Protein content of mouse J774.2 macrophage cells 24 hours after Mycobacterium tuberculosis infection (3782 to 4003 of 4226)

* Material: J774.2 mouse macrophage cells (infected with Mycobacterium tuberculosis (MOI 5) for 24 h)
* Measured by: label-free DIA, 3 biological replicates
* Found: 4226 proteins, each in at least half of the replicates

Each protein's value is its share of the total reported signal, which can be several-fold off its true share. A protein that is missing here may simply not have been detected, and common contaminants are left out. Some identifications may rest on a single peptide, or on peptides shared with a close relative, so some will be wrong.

3782. Abcb8 Mitochondrial potassium channel ATP-binding subunit [10 ppm]
3783. Mrps30 Large ribosomal subunit protein mL65 [10 ppm]
3784. Ttc9c Tetratricopeptide repeat protein 9C [10 ppm]
3785. Ano6 Anoctamin-6 [10 ppm]
3786. Q3U6N9 UPF0488 protein C8orf33 homolog [10 ppm]
3787. Trem2 Triggering receptor expressed on myeloid cells 2 [9.9 ppm]
3788. Commd8 COMM domain-containing protein 8 [9.9 ppm]
3789. Spast Spastin [9.9 ppm]
3790. Poglut3 Protein O-glucosyltransferase 3 [9.9 ppm]
3791. Nhlrc3 NHL repeat-containing protein 3 [9.9 ppm]
3792. Mapkapk3 MAP kinase-activated protein kinase 3 [9.9 ppm]
3793. Ddhd2 Triacylglycerol hydrolase DDHD2 [9.9 ppm]
3794. Smap2 Stromal membrane-associated protein 2 [9.8 ppm]
3795. Dlgap5 Disks large-associated protein 5 [9.8 ppm]
3796. Gbe1 1,4-alpha-glucan-branching enzyme [9.8 ppm]
3797. Polr1b DNA-directed RNA polymerase I subunit RPA2 [9.8 ppm]
3798. Arhgap12 Rho GTPase-activating protein 12 [9.8 ppm]
3799. Fbxw11 F-box/WD repeat-containing protein 11 [9.8 ppm]
3800. Pou2f1/Pou2f3/Pou2f2 POU domain, class 2, transcription factor 1 [9.8 ppm]
3801. Virma Protein virilizer homolog [9.8 ppm]
3802. Stard4 StAR-related lipid transfer protein 4 [9.7 ppm]
3803. Fv4 MLV-related proviral Env polyprotein [9.7 ppm]
3804. Elof1 Transcription elongation factor 1 homolog [9.7 ppm]
3805. Scarb1 Scavenger receptor class B member 1 [9.7 ppm]
3806. Ubr5 E3 ubiquitin-protein ligase UBR5 [9.6 ppm]
3807. Ccdc90b Coiled-coil domain-containing protein 90B, mitochondrial [9.6 ppm]
3808. H3c1 Histone H3.1 [9.6 ppm]
3809. Fndc3a Fibronectin type-III domain-containing protein 3A [9.6 ppm]
3810. Trip10 Cdc42-interacting protein 4 [9.6 ppm]
3811. Hdac6 Protein deacetylase HDAC6 [9.6 ppm]
3812. Sugp1 SURP and G-patch domain-containing protein 1 [9.6 ppm]
3813. Anapc2 Anaphase-promoting complex subunit 2 [9.5 ppm]
3814. Mycbp2 E3 ubiquitin-protein ligase MYCBP2 [9.5 ppm]
3815. Htt Huntingtin [9.5 ppm]
3816. Kcnj2 Inward rectifier potassium channel 2 [9.5 ppm]
3817. Uqcc2 Ubiquinol-cytochrome c reductase complex assembly factor 2 [9.5 ppm]
3818. Tut1 Speckle targeted PIP5K1A-regulated poly(A) polymerase [9.4 ppm]
3819. Gosr2 Golgi SNAP receptor complex member 2 [9.4 ppm]
3820. Nt5c3a Cytosolic 5'-nucleotidase 3A [9.4 ppm]
3821. Rab3il1 Guanine nucleotide exchange factor for Rab-3A [9.4 ppm]
3822. Cdc42se1 CDC42 small effector protein 1 [9.4 ppm]
3823. Tamm41 Phosphatidate cytidylyltransferase, mitochondrial [9.3 ppm]
3824. Mrpl4 Large ribosomal subunit protein uL4m [9.3 ppm]
3825. Mrps15 Small ribosomal subunit protein uS15m [9.3 ppm]
3826. Cryz Quinone oxidoreductase [9.3 ppm]
3827. Plpp1 Phospholipid phosphatase 1 [9.3 ppm]
3828. Ogfod1 Prolyl 3-hydroxylase OGFOD1 [9.2 ppm]
3829. Fn3krp Ketosamine-3-kinase [9.2 ppm]
3830. Fam118a Protein FAM118A [9.2 ppm]
3831. Elf1 ETS-related transcription factor Elf-1 [9.2 ppm]
3832. Pdlim4 PDZ and LIM domain protein 4 [9.2 ppm]
3833. Sntb2 Beta-2-syntrophin [9.2 ppm]
3834. Haus5 HAUS augmin-like complex subunit 5 [9.1 ppm]
3835. Rsrc2 Arginine/serine-rich coiled-coil protein 2 [9.1 ppm]
3836. Spc25 Kinetochore protein Spc25 [9.1 ppm]
3837. Arpc1a Actin-related protein 2/3 complex subunit 1A [9.1 ppm]
3838. Pdpk1 3-phosphoinositide-dependent protein kinase 1 [9.1 ppm]
3839. Trim32 E3 ubiquitin-protein ligase TRIM32 [9.1 ppm]
3840. Naf1 H/ACA ribonucleoprotein complex non-core subunit NAF1 [9 ppm]
3841. Ncapg2 Condensin-2 complex subunit G2 [9 ppm]
3842. Itch E3 ubiquitin-protein ligase Itchy [9 ppm]
3843. Trmt13 tRNA:m(4)X modification enzyme TRM13 homolog [9 ppm]
3844. Cdca7 Cell division cycle-associated protein 7 [9 ppm]
3845. Traf3ip3 TRAF3-interacting JNK-activating modulator [9 ppm]
3846. Arfgap3 ADP-ribosylation factor GTPase-activating protein 3 [9 ppm]
3847. Faim Fas apoptotic inhibitory molecule 1 [9 ppm]
3848. Ldah Lipid droplet-associated hydrolase [9 ppm]
3849. Mad1l1 Mitotic spindle assembly checkpoint protein MAD1 [8.9 ppm]
3850. Med15 Mediator of RNA polymerase II transcription subunit 15 [8.9 ppm]
3851. Polr1g DNA-directed RNA polymerase I subunit RPA34 [8.9 ppm]
3852. Dock11 Dedicator of cytokinesis protein 11 [8.8 ppm]
3853. Ormdl3 ORM1-like protein 3 [8.8 ppm]
3854. Nusap1 Nucleolar and spindle-associated protein 1 [8.8 ppm]
3855. Med22 Mediator of RNA polymerase II transcription subunit 22 [8.8 ppm]
3856. Polr2d DNA-directed RNA polymerase II subunit RPB4 [8.8 ppm]
3857. Cks2 Cyclin-dependent kinases regulatory subunit 2 [8.8 ppm]
3858. Slain2 SLAIN motif-containing protein 2 [8.8 ppm]
3859. Calcoco1 Calcium-binding and coiled-coil domain-containing protein 1 [8.7 ppm]
3860. Sltm SAFB-like transcription modulator [8.7 ppm]
3861. Spdl1 Protein Spindly [8.7 ppm]
3862. Zmat2 Zinc finger matrin-type protein 2 [8.7 ppm]
3863. Ncoa3 Nuclear receptor coactivator 3 [8.6 ppm]
3864. Tyms Thymidylate synthase [8.6 ppm]
3865. Sestd1 SEC14 domain and spectrin repeat-containing protein 1 [8.6 ppm]
3866. Rgs3 Regulator of G-protein signaling 3 [8.6 ppm]
3867. Bod1l Biorientation of chromosomes in cell division protein 1-like 1 [8.6 ppm]
3868. Tfe3 Transcription factor E3 [8.6 ppm]
3869. Zfpl1 Zinc finger protein-like 1 [8.6 ppm]
3870. Nsd2 Histone-lysine N-methyltransferase NSD2 [8.6 ppm]
3871. Ehmt1 Histone-lysine N-methyltransferase EHMT1 [8.5 ppm]
3872. Gcdh Glutaryl-CoA dehydrogenase, mitochondrial [8.5 ppm]
3873. Ermp1 Endoplasmic reticulum metallopeptidase 1 [8.5 ppm]
3874. Cdk5rap3 CDK5 regulatory subunit-associated protein 3 [8.5 ppm]
3875. Eif4ebp2 Eukaryotic translation initiation factor 4E-binding protein 2 [8.5 ppm]
3876. Cep131 Centrosomal protein of 131 kDa [8.4 ppm]
3877. Tlr3 Toll-like receptor 3 [8.4 ppm]
3878. Prune2 Protein prune homolog 2 [8.4 ppm]
3879. Parl Presenilin-associated rhomboid-like protein, mitochondrial [8.3 ppm]
3880. Fig4 Polyphosphoinositide phosphatase [8.3 ppm]
3881. Vma12 Vacuolar ATPase assembly protein VMA12 [8.3 ppm]
3882. Hck Tyrosine-protein kinase HCK [8.3 ppm]
3883. Med8 Mediator of RNA polymerase II transcription subunit 8 [8.3 ppm]
3884. Lrrc8d Volume-regulated anion channel subunit LRRC8D [8.2 ppm]
3885. Pfkm ATP-dependent 6-phosphofructokinase, muscle type [8.2 ppm]
3886. Cetn2 Centrin-2 [8.2 ppm]
3887. Gale UDP-glucose 4-epimerase [8.2 ppm]
3888. Guf1 Translation factor Guf1, mitochondrial [8.2 ppm]
3889. Med29 Mediator of RNA polymerase II transcription subunit 29 [8.2 ppm]
3890. Galnt1 Polypeptide N-acetylgalactosaminyltransferase 1 [8.2 ppm]
3891. Sirt1 NAD-dependent protein deacetylase sirtuin-1 [8.1 ppm]
3892. Gtf3c2 General transcription factor 3C polypeptide 2 [8.1 ppm]
3893. Pfkfb4 6-phosphofructo-2-kinase/fructose-2,6-bisphosphatase 4 [8.1 ppm]
3894. Timeless Protein timeless homolog [8.1 ppm]
3895. Vkorc1l1 Vitamin K epoxide reductase complex subunit 1-like protein 1 [8.1 ppm]
3896. Xpo7 Exportin-7 [8 ppm]
3897. Elp3 Elongator complex protein 3 [8 ppm]
3898. Wdfy2 WD repeat and FYVE domain-containing protein 2 [7.9 ppm]
3899. Hectd1 E3 ubiquitin-protein ligase HECTD1 [7.9 ppm]
3900. Tmem109 Voltage-gated monoatomic cation channel TMEM109 [7.9 ppm, detected in 2 of 3]
3901. Hint3 Adenosine 5'-monophosphoramidase HINT3 [7.9 ppm]
3902. Orc3 Origin recognition complex subunit 3 [7.8 ppm]
3903. Zc3h13 Zinc finger CCCH domain-containing protein 13 [7.8 ppm]
3904. Bag2 BAG family molecular chaperone regulator 2 [7.8 ppm]
3905. Dtd1 D-aminoacyl-tRNA deacylase 1 [7.7 ppm]
3906. Wbp4 WW domain-binding protein 4 [7.7 ppm]
3907. Lrch1 Leucine-rich repeat and calponin homology domain-containing protein 1 [7.7 ppm]
3908. Ciao3 Cytosolic iron-sulfur assembly component 3 [7.7 ppm]
3909. Tnfaip8 Tumor necrosis factor alpha-induced protein 8 [7.7 ppm]
3910. Mocos Molybdenum cofactor sulfurase [7.6 ppm]
3911. Coq5 2-methoxy-6-polyprenyl-1,4-benzoquinol methylase, mitochondrial [7.6 ppm]
3912. Ferry3 FERRY endosomal RAB5 effector complex subunit 3 [7.6 ppm]
3913. Mff Mitochondrial fission factor [7.6 ppm]
3914. Spg7 Mitochondrial inner membrane m-AAA protease component paraplegin [7.6 ppm]
3915. Steep1 STING ER exit protein [7.6 ppm]
3916. Nagpa N-acetylglucosamine-1-phosphodiester alpha-N-acetylglucosaminidase [7.6 ppm]
3917. Abhd10 Palmitoyl-protein thioesterase ABHD10, mitochondrial [7.6 ppm]
3918. Rab7b Ras-related protein Rab-7b [7.6 ppm]
3919. Tsen54 tRNA-splicing endonuclease subunit Sen54 [7.6 ppm]
3920. Prc1 Protein regulator of cytokinesis 1 [7.6 ppm]
3921. Coa5 Cytochrome c oxidase assembly factor 5 [7.5 ppm]
3922. Usp25 Ubiquitin carboxyl-terminal hydrolase 25 [7.5 ppm]
3923. Trim56 E3 ubiquitin-protein ligase TRIM56 [7.5 ppm]
3924. Ints1 Integrator complex subunit 1 [7.4 ppm]
3925. Aurka Aurora kinase A [7.4 ppm]
3926. Golph3l Golgi phosphoprotein 3-like [7.4 ppm]
3927. Laptm5 Lysosomal-associated transmembrane protein 5 [7.4 ppm]
3928. Pi4kb Phosphatidylinositol 4-kinase beta [7.4 ppm]
3929. Elmo2 Engulfment and cell motility protein 2 [7.3 ppm]
3930. Polr3d DNA-directed RNA polymerase III subunit RPC4 [7.3 ppm]
3931. Surf2 Surfeit locus protein 2 [7.3 ppm]
3932. Dnajc16 DnaJ homolog subfamily C member 16 [7.2 ppm]
3933. Stag1 Cohesin subunit SA-1 [7.2 ppm]
3934. Hps5 BLOC-2 complex member HPS5 [7.2 ppm]
3935. Ubxn7 UBX domain-containing protein 7 [7.2 ppm]
3936. Foxp1 Forkhead box protein P1 [7.2 ppm]
3937. Tmco6 Transmembrane and coiled-coil domain-containing protein 6 [7.1 ppm]
3938. Syf2 Pre-mRNA-splicing factor SYF2 [7.1 ppm]
3939. Cfap20 Cilia- and flagella-associated protein 20 [7.1 ppm]
3940. Ankrd52 Serine/threonine-protein phosphatase 6 regulatory ankyrin repeat subunit C [7 ppm]
3941. Scrib Protein scribble homolog [7 ppm]
3942. Dipk2a Divergent protein kinase domain 2A [7 ppm]
3943. Trrap Transformation/transcription domain-associated protein [7 ppm]
3944. Tbce Tubulin-specific chaperone E [7 ppm]
3945. Ercc1 DNA excision repair protein ERCC-1 [7 ppm]
3946. Anapc7 Anaphase-promoting complex subunit 7 [7 ppm]
3947. Nbr1 Next to BRCA1 gene 1 protein [7 ppm]
3948. Pik3r1 Phosphatidylinositol 3-kinase regulatory subunit alpha [6.9 ppm]
3949. Rimoc1 RAB7A-interacting MON1-CCZ1 complex subunit 1 [6.9 ppm]
3950. Hmmr Hyaluronan mediated motility receptor [6.9 ppm]
3951. Rxra/Rxrb/Rxrg Retinoic acid receptor RXR-alpha [6.9 ppm]
3952. Cnot2 CCR4-NOT transcription complex subunit 2 [6.9 ppm]
3953. Q8C708 Transmembrane protein C16orf54 homolog [6.8 ppm]
3954. Cdc42bpb Serine/threonine-protein kinase MRCK beta [6.8 ppm]
3955. Ints4 Integrator complex subunit 4 [6.8 ppm]
3956. Mdp1 Magnesium-dependent phosphatase 1 [6.8 ppm]
3957. Knstrn Small kinetochore-associated protein [6.7 ppm]
3958. Cog5 Conserved oligomeric Golgi complex subunit 5 [6.7 ppm]
3959. Cip2a Protein CIP2A [6.7 ppm]
3960. Ubr3 E3 ubiquitin-protein ligase UBR3 [6.6 ppm]
3961. Ncapd3 Condensin-2 complex subunit D3 [6.6 ppm]
3962. Brd8 Bromodomain-containing protein 8 [6.6 ppm]
3963. Dph7 Diphthine methyltransferase [6.6 ppm]
3964. Cuedc2 CUE domain-containing protein 2 [6.6 ppm]
3965. Xpo6 Exportin-6 [6.5 ppm]
3966. Cdc27 Cell division cycle protein 27 homolog [6.5 ppm]
3967. Crot Peroxisomal carnitine O-octanoyltransferase [6.5 ppm]
3968. Snx15 Sorting nexin-15 [6.4 ppm]
3969. Itpr1 Inositol 1,4,5-trisphosphate-gated calcium channel ITPR1 [6.4 ppm]
3970. Prpf18 Pre-mRNA-splicing factor 18 [6.4 ppm]
3971. Shoc2 Leucine-rich repeat protein SHOC-2 [6.4 ppm]
3972. Fto Alpha-ketoglutarate-dependent dioxygenase FTO [6.4 ppm]
3973. Usp48 Ubiquitin carboxyl-terminal hydrolase 48 [6.3 ppm]
3974. Herc4 Probable E3 ubiquitin-protein ligase HERC4 [6.3 ppm]
3975. Rpusd2 Pseudouridylate synthase RPUSD2 [6.2 ppm]
3976. Mrpl28 Large ribosomal subunit protein bL28m [6.2 ppm]
3977. Mrps12 Small ribosomal subunit protein uS12m [6.2 ppm]
3978. Pcbd2 Pterin-4-alpha-carbinolamine dehydratase 2 [6.1 ppm]
3979. Sbf1 Myotubularin-related protein 5 [6.1 ppm]
3980. Actr5 Actin-related protein 5 [6.1 ppm]
3981. Elp4 Elongator complex protein 4 [6.1 ppm]
3982. Wdr76 WD repeat-containing protein 76 [6.1 ppm]
3983. Haus1 HAUS augmin-like complex subunit 1 [6.1 ppm]
3984. Coa7 Cytochrome c oxidase assembly factor 7 [6 ppm]
3985. Aen Apoptosis-enhancing nuclease [6 ppm]
3986. Ubr7 Putative E3 ubiquitin-protein ligase UBR7 [6 ppm]
3987. Rock1 Rho-associated protein kinase 1 [6 ppm]
3988. Acer3 Alkaline ceramidase 3 [6 ppm]
3989. Fes Tyrosine-protein kinase Fes/Fps [5.9 ppm]
3990. Micos10 MICOS complex subunit Mic10 [5.9 ppm]
3991. Pex12 Peroxisome assembly protein 12 [5.9 ppm]
3992. Ankrd28 Serine/threonine-protein phosphatase 6 regulatory ankyrin repeat subunit A [5.9 ppm]
3993. Bag4 BAG family molecular chaperone regulator 4 [5.9 ppm]
3994. Dmxl1 DmX-like protein 1 [5.8 ppm]
3995. Inip SOSS complex subunit C [5.8 ppm]
3996. Nepro Nucleolus and neural progenitor protein [5.8 ppm]
3997. Bub1b Mitotic checkpoint serine/threonine-protein kinase BUB1 beta [5.8 ppm]
3998. Ptpn9 Tyrosine-protein phosphatase non-receptor type 9 [5.8 ppm]
3999. Fanci Fanconi anemia group I protein homolog [5.7 ppm]
4000. Exoc7 Exocyst complex component 7 [5.7 ppm]
4001. Akap8l A-kinase anchor protein 8-like [5.7 ppm]
4002. Dhx8 ATP-dependent RNA helicase DHX8 [5.7 ppm]
4003. Incenp Inner centromere protein [5.7 ppm]